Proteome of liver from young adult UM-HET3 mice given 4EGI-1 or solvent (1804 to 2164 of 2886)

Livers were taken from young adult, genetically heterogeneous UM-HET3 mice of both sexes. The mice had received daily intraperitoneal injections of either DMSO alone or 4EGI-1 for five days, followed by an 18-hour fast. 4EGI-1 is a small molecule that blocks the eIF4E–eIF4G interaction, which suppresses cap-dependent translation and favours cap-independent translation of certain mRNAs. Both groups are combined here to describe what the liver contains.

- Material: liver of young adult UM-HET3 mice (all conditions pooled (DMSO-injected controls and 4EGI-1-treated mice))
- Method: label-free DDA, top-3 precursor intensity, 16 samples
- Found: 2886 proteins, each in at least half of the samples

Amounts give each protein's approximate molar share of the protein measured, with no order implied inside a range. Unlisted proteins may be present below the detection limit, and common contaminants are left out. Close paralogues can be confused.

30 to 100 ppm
symbol	name
Abcb10	ATP-binding cassette sub-family B member 10, mitochondrial
Abcb4	Phosphatidylcholine translocator ABCB4
Abhd1	Protein ABHD1
Abhd6	Monoacylglycerol lipase ABHD6
Acad12	Acyl-Coenzyme A dehydrogenase family, member 12
Acbd3	Golgi resident protein GCP60
Acot8	Acyl-coenzyme A thioesterase 8
Actl6a	Actin-like protein 6A
Adsl	Adenylosuccinate lyase
Afg3l2	Mitochondrial inner membrane m-AAA protease component AFG3L2
Agpat3	1-acyl-sn-glycerol-3-phosphate acyltransferase gamma
Agt	Angiotensinogen
Ahcyl1	S-adenosylhomocysteine hydrolase-like protein 1
Akr1b1	Aldo-keto reductase family 1 member B1
Akr1e2	1,5-anhydro-D-fructose reductase
Alg2	Alpha-1,3/1,6-mannosyltransferase ALG2
Alg5	Dolichyl-phosphate beta-glucosyltransferase
Amfr	E3 ubiquitin-protein ligase AMFR
Amy2a5	Pancreatic alpha-amylase 2a5
Ap1g1	AP-1 complex subunit gamma-1
Ap3d1	AP-3 complex subunit delta-1
Ap3m1	AP-3 complex subunit mu-1
Arhgdib	Rho GDP-dissociation inhibitor 2
Arl1	ADP-ribosylation factor-like protein 1
Arpc1a	Actin-related protein 2/3 complex subunit 1A
Asah1	Acid ceramidase
Aspa	Aspartoacylase
Asph	Aspartyl/asparaginyl beta-hydroxylase
Aspscr1	Tether containing UBX domain for GLUT4
Asrgl1	Isoaspartyl peptidase/L-asparaginase
Atg7	Ubiquitin-like modifier-activating enzyme ATG7
Atp6v1h	V-type proton ATPase subunit H
Atxn2	Ataxin-2
Babam2	BRISC and BRCA1-A complex member 2
Banf1	Barrier-to-autointegration factor
Bclaf1	Bcl-2-associated transcription factor 1
Bgn	Biglycan
Bnip3	BCL2/adenovirus E1B 19 kDa protein-interacting protein 3
Cadm1	Cell adhesion molecule 1
Capn1	Calpain-1 catalytic subunit
Cars1	Cysteine--tRNA ligase, cytoplasmic
Cask	Peripheral plasma membrane protein CASK
Casp6	Caspase-6
Cavin2	Caveolae-associated protein 2
Cbx1	Chromobox protein homolog 1
Ccdc25	Coiled-coil domain-containing protein 25
Cdk5rap3	CDK5 regulatory subunit-associated protein 3
Cdo1	Cysteine dioxygenase type 1
Cfhr2	Complement factor H-related 2
Chtop	Chromatin target of PRMT1 protein
Ckb	Creatine kinase B-type
Clcc1	Chloride channel CLIC-like protein 1
Clec4f	C-type lectin domain family 4 member F
Clint1	Clathrin interactor 1
Clpb	Mitochondrial disaggregase
Clu	Clusterin
Coa7	Cytochrome c oxidase assembly factor 7
Cobll1	Cordon-bleu protein-like 1
Col1a1	Collagen alpha-1(I) chain
Col4a2	Collagen alpha-2(IV) chain
Copg2	Coatomer subunit gamma-2
Cops5	COP9 signalosome complex subunit 5
Cops7a	COP9 signalosome complex subunit 7a
Coro7	Coronin-7
Cpn2	Carboxypeptidase N subunit 2
Cpne1	Copine-1
Cpsf6	Cleavage and polyadenylation specificity factor subunit 6
Crat	Carnitine O-acetyltransferase
Crk	Adapter molecule crk
Crkl	Crk-like protein
Cse1l	Exportin-2
Cul1	Cullin-1
Cul5	Cullin-5
Cyp2a4	Cytochrome P450 2A4
Cyp2c40	Cytochrome P450 2C40
Cyp2c68	Cytochrome P450, family 2, subfamily c, polypeptide 68
Cyp4a10	Cytochrome P450 4A10
Cyp4a14	Cytochrome P450 4A14
Dcaf11	DDB1- and CUL4-associated factor 11
Dcn	Decorin
Dcps	m7GpppX diphosphatase
Ddx17	Probable ATP-dependent RNA helicase DDX17
Des	Desmin
Dhrs11	Dehydrogenase/reductase SDR family member 11
Diaph1	Protein diaphanous homolog 1
Dio1	Type I iodothyronine deiodinase
Dnajb12	DnaJ homolog subfamily B member 12
Dnajb4	DnaJ homolog subfamily B member 4
Dnajc7	DnaJ homolog subfamily C member 7
Dnm1l	Dynamin-1-like protein
Dnm2	Dynamin-2
Dnph1	5-hydroxymethyl-dUMP N-hydrolase
Dpp7	Dipeptidyl peptidase 2
Dpp9	Dipeptidyl peptidase 9
Drg1	Developmentally-regulated GTP-binding protein 1
Dtx3l	E3 ubiquitin-protein ligase DTX3L
Dync1li1	Cytoplasmic dynein 1 light intermediate chain 1
Ece1	Endothelin-converting enzyme 1
Eftud2	116 kDa U5 small nuclear ribonucleoprotein component
Eif2b2	Translation initiation factor eIF2B subunit beta
Eif2b4	Translation initiation factor eIF2B subunit delta
Eif2s3y	Eukaryotic translation initiation factor 2 subunit 3, Y-linked
Eif3e	Eukaryotic translation initiation factor 3 subunit E
Eif3k	Eukaryotic translation initiation factor 3 subunit K
Eif3m	Eukaryotic translation initiation factor 3 subunit M
Eif4e	Eukaryotic translation initiation factor 4E
Eif5b	Eukaryotic translation initiation factor 5B
Emc1	ER membrane protein complex subunit 1
Emc10	ER membrane protein complex subunit 10
Emc2	ER membrane protein complex subunit 2
Emc8	ER membrane protein complex subunit 8
Epm2aip1	EPM2A-interacting protein 1
Ermp1	Endoplasmic reticulum metallopeptidase 1
Ero1a	ERO1-like protein alpha
F10	Coagulation factor X
Faf2	FAS-associated factor 2
Fgl1	Fibrinogen-like protein 1
Fip1l1	Pre-mRNA 3'-end-processing factor FIP1
Fis1	Mitochondrial fission 1 protein
Flad1	FAD synthase
Flot2	Flotillin-2
Fmo4	Dimethylaniline monooxygenase [N-oxide-forming] 4
Galk2	N-acetylgalactosamine kinase
Gatd1	Glutamine amidotransferase-like class 1 domain-containing protein 1
Gbp2	Guanylate-binding protein 2
Gcn1	Stalled ribosome sensor GCN1
Get3	ATPase GET3
Gfpt1	Glutamine--fructose-6-phosphate aminotransferase [isomerizing] 1
Gga1	ADP-ribosylation factor-binding protein GGA1
Gimap4	GTPase IMAP family member 4
Glg1	Golgi apparatus protein 1
Gm14226	Envelope polyprotein
Gmfb	Glia maturation factor beta
Gns	N-acetylglucosamine-6-sulfatase
Gps1	COP9 signalosome complex subunit 1
Grb2	Growth factor receptor-bound protein 2
Grsf1	G-rich sequence factor 1
Gstm5	Glutathione S-transferase Mu 5
Guk1	Guanylate kinase
Gyg1	Glycogenin-1
H1-5	Histone H1.5
H2-Q10	H-2 class I histocompatibility antigen, Q10 alpha chain
Hdhd5	Haloacid dehalogenase-like hydrolase domain-containing 5
Hexb	Beta-hexosaminidase subunit beta
Hmbs	Porphobilinogen deaminase
Hmgb3	High mobility group protein B3
Hnrnpll	Heterogeneous nuclear ribonucleoprotein L-like
Hnrnpul2	Heterogeneous nuclear ribonucleoprotein U-like protein 2
Hspg2	Basement membrane-specific heparan sulfate proteoglycan core protein
Hypk	Huntingtin-interacting protein K
Ifi47	GTP-binding protein
Ilf2	Interleukin enhancer-binding factor 2
Impdh2	Inosine-5'-monophosphate dehydrogenase 2
Ist1	IST1 homolog
Itih3	Inter-alpha-trypsin inhibitor heavy chain H3
Kif13b	Kinesin family member 13B
Kif5b	Kinesin-1 heavy chain
Lamtor3	Ragulator complex protein LAMTOR3
Ldlr	Low-density lipoprotein receptor
Lgals3bp	Galectin-3-binding protein
Lmf1	Lipase maturation factor 1
Lrg1	Leucine-rich HEV glycoprotein
Lsm4	U6 snRNA-associated Sm-like protein LSm4
Lsm7	U6 snRNA-associated Sm-like protein LSm7
Lss	Lanosterol synthase
Ly6g2	Lymphocyte antigen 6 family member G2
Maip1	m-AAA protease-interacting protein 1, mitochondrial
Man1a1	Mannosyl-oligosaccharide 1,2-alpha-mannosidase IA
Maoa	Amine oxidase [flavin-containing] A
Map2k3	Dual specificity mitogen-activated protein kinase kinase 3
Map2k4	Dual specificity mitogen-activated protein kinase kinase 4
Mapk14	Mitogen-activated protein kinase 14
Mapk3	Mitogen-activated protein kinase 3
Mars1	Methionine--tRNA ligase, cytoplasmic
Mat2a	S-adenosylmethionine synthase isoform type-2
Mat2b	Methionine adenosyltransferase 2 subunit beta
Mbl1	Mannose-binding protein A
Mfn2	Mitofusin-2
Mia2	Melanoma inhibitory activity protein 2
Mia3	Transport and Golgi organization protein 1 homolog
Mix23	Protein MIX23
Mocos	Molybdenum cofactor sulfurase
Mocs1	Molybdenum cofactor biosynthesis protein 1
Mrpl19	Large ribosomal subunit protein bL19m
Mrpl38	Large ribosomal subunit protein mL38
Mrpl39	Large ribosomal subunit protein mL39
Mrpl45	Large ribosomal subunit protein mL45
Mrpl46	Large ribosomal subunit protein mL46
Mrpl48	Large ribosomal subunit protein mL48
Mrps30	Large ribosomal subunit protein mL65
Mrps35	Small ribosomal subunit protein mS35
Msrb1	Methionine-R-sulfoxide reductase B1
Mtfr1l	Mitochondrial fission regulator 1-like
Mtnd1	NADH-ubiquinone oxidoreductase chain 1
Mtss1	Protein MTSS 1
Mup20	Major urinary protein 20
Mup21	Major urinary protein 21
Mup3	Major urinary protein 3
Myg1	MYG1 exonuclease
Nadk	NAD kinase
Nae1	NEDD8-activating enzyme E1 regulatory subunit
Naga	Alpha-N-acetylgalactosaminidase
Ncln	BOS complex subunit NCLN
Ndrg1	Protein NDRG1
Ndufab1	Acyl carrier protein, mitochondrial
Ndufaf1	Complex I intermediate-associated protein 30, mitochondrial
Ndufaf2	NADH dehydrogenase [ubiquinone] 1 alpha subcomplex assembly factor 2
Nedd4	E3 ubiquitin-protein ligase NEDD4
Nln	Neurolysin, mitochondrial
Nop56	Nucleolar protein 56
Nploc4	Nuclear protein localization protein 4 homolog
Nrdc	Nardilysin
Nsf	Vesicle-fusing ATPase
Nt5c2	Cytosolic purine 5'-nucleotidase
Nubpl	Iron-sulfur cluster transfer protein NUBPL
Nucb1	Nucleobindin-1
Nudc	Nuclear migration protein nudC
Nudcd2	NudC domain-containing protein 2
Nudt21	Cleavage and polyadenylation specificity factor subunit 5
Nup210	Nuclear pore membrane glycoprotein 210
Odr4	Protein odr-4 homolog
Orm1	Alpha-1-acid glycoprotein 1
Osbpl1a	Oxysterol-binding protein-related protein 1
Otub1	Ubiquitin thioesterase OTUB1
Pabpc4	Polyadenylate-binding protein
Pafah2	Platelet-activating factor acetylhydrolase 2, cytoplasmic
Pak2	Serine/threonine-protein kinase PAK 2
Palld	Palladin
Paqr9	Membrane progesterone receptor epsilon
Pdk1	[Pyruvate dehydrogenase (acetyl-transferring)] kinase isozyme 1, mitochondrial
Pdk2	[Pyruvate dehydrogenase (acetyl-transferring)] kinase isozyme 2, mitochondrial
Pdlim5	PDZ and LIM domain protein 5
Pepd	Xaa-Pro dipeptidase
Pex1	Peroxisomal ATPase PEX1
Pex11g	Peroxisomal membrane protein 11C
Pex19	Peroxisomal biogenesis factor 19
Phkb	Phosphorylase b kinase regulatory subunit beta
Pkp2	Plakophilin-2
Pla2g15	Lysosomal phospholipase A and acyltransferase
Plaa	Phospholipase A-2-activating protein
Plbd1	Phospholipase B-like 1
Plbd2	Putative phospholipase B-like 2
Plpp3	Phospholipid phosphatase 3
Poldip2	Polymerase delta-interacting protein 2
Ppox	Protoporphyrinogen oxidase
Ppp6c	Serine/threonine-protein phosphatase 6 catalytic subunit
Prelp	Prolargin
Prkaca	cAMP-dependent protein kinase catalytic subunit alpha
Prkar1a	cAMP-dependent protein kinase type I-alpha regulatory subunit
Proc	Vitamin K-dependent protein C
Prps2	Ribose-phosphate pyrophosphokinase 2
Prxl2b	Prostamide/prostaglandin F synthase
Psmb9	Proteasome subunit beta type-9
Ptges2	Prostaglandin E synthase 2
Ptpa	Serine/threonine-protein phosphatase 2A activator
Ptprd	Receptor-type tyrosine-protein phosphatase delta
Puf60	Poly(U)-binding-splicing factor PUF60
Pxmp4	Peroxisomal membrane protein 4
Pxn	Paxillin
Pym1	Partner of Y14 and mago
Rab21	Ras-related protein Rab-21
Rab43	Ras-related protein Rab-43
Rab5b	Ras-related protein Rab-5B
Rab9a	Ras-related protein Rab-9A
Rangap1	Ran GTPase-activating protein 1
Rbm25	RNA-binding protein 25
Rbm47	RNA-binding protein 47
Retsat	All-trans-retinol 13,14-reductase
Rhog	Rho-related GTP-binding protein RhoG
Rpe	Ribulose-phosphate 3-epimerase
Rras	Ras-related protein R-Ras
Rsu1	Ras suppressor protein 1
Rtn4	Reticulon-4
Ruvbl2	RuvB-like 2
Scfd1	Sec1 family domain-containing protein 1
Sdf2	Stromal cell-derived factor 2
Sec11a	Signal peptidase complex catalytic subunit SEC11A
Sec16b	Protein transport protein Sec16B
Sec24b	SEC24 homolog B, COPII coat complex component
Sec62	Translocation protein SEC62
Sel1l	Protein sel-1 homolog 1
Sepsecs	O-phosphoseryl-tRNA(Sec) selenium transferase
Septin11	Septin-11
Serhl	Serine hydrolase-like protein
Serpinf2	Alpha-2-antiplasmin
Sf3a1	Splicing factor 3A subunit 1
Sf3b3	Splicing factor 3B subunit 3
Sfxn5	Sideroflexin-5
Skic8	Superkiller complex protein 8
Slc25a12	Electrogenic aspartate/glutamate antiporter SLC25A12, mitochondrial
Slc25a42	Mitochondrial coenzyme A transporter SLC25A42
Slc27a4	Long-chain fatty acid transport protein 4
Slc37a4	Solute carrier family 37 (glucose-6-phosphate transporter), member 4
Slc6a13	Sodium- and chloride-dependent GABA transporter 2
Slco1a1	Solute carrier organic anion transporter family member 1A1
Smap	Small acidic protein
Snrnp200	U5 small nuclear ribonucleoprotein 200 kDa helicase
Snrnp40	U5 small nuclear ribonucleoprotein 40 kDa protein
Snrnp70	U1 small nuclear ribonucleoprotein 70 kDa
Snrpf	Small nuclear ribonucleoprotein F
Snw1	SNW domain-containing protein 1
Snx3	Sorting nexin-3
Soat2	Sterol O-acyltransferase 2
Sorbs1	Sorbin and SH3 domain-containing protein 1
Spryd4	SPRY domain-containing protein 4
Sqstm1	Sequestosome-1
Srm	Spermidine synthase
Srsf5	Serine/arginine-rich splicing factor 5
Srsf6	Serine/arginine-rich splicing factor 6
Stx4	Syntaxin-4
Sugt1	Protein SGT1 homolog
Sult1c2	Sulfotransferase 1C2
Sult2a2	Sulfotransferase 2A2
Tagln2	Transgelin-2
Tap1	Antigen peptide transporter 1
Tapbp	Tapasin
Tat	Tyrosine aminotransferase
Tcea1	Transcription elongation factor A protein 1
Them7	Novel Thioesterase superfamily domain and Saposin A-type domain containing protein (0610012H03Rik)
Thop1	Thimet oligopeptidase
Thrap3	Thyroid hormone receptor-associated protein 3
Timm50	Mitochondrial import inner membrane translocase subunit TIM50
Tm9sf1	Transmembrane 9 superfamily member 1
Tm9sf4	Transmembrane 9 superfamily member 4
Tmem11	Transmembrane protein 11, mitochondrial
Tmem120a	Transmembrane protein 120A
Tmem135	Transmembrane protein 135
Tmem33	Transmembrane protein 33
Tmod3	Tropomodulin-3
Tmx2	Thioredoxin-related transmembrane protein 2
Tnpo1	Transportin-1
Tns1	Tensin-1
Tollip	Toll-interacting protein
Tor1a	Torsin-1A
Tpk1	Thiamine pyrophosphokinase 1
Tprkb	EKC/KEOPS complex subunit Tprkb
Trap1a	Tumor rejection antigen P815A
Trim14	Tripartite motif-containing protein 14
Trim25	E3 ubiquitin/ISG15 ligase TRIM25
Ttll12	Tubulin--tyrosine ligase-like protein 12
Twf1	Twinfilin-1
Uap1	UDP-N-acetylhexosamine pyrophosphorylase
Uba2	SUMO-activating enzyme subunit 2
Uba3	NEDD8-activating enzyme E1 catalytic subunit
Ube2g2	Ubiquitin-conjugating enzyme E2 G2
Ubxn4	UBX domain-containing protein 4
Ufc1	Ubiquitin-fold modifier-conjugating enzyme 1
Ufd1	Ubiquitin recognition factor in ER-associated degradation protein 1
Ufl1	E3 UFM1-protein ligase 1
Ugt3a1	UDP-glucuronosyltransferase 3A1
Upp2	Uridine phosphorylase 2
Usp10	Ubiquitin carboxyl-terminal hydrolase 10
Usp16	Ubiquitin carboxyl-terminal hydrolase 16
Vps25	Vacuolar protein-sorting-associated protein 25
Wasl	Actin nucleation-promoting factor WASL
Xpnpep3	Xaa-Pro aminopeptidase 3
Xpo1	Exportin-1
Yars1	Tyrosine--tRNA ligase, cytoplasmic
Yes1	Tyrosine-protein kinase Yes
Ywhah	14-3-3 protein eta
Zc3h18	Zinc finger CCCH domain-containing protein 18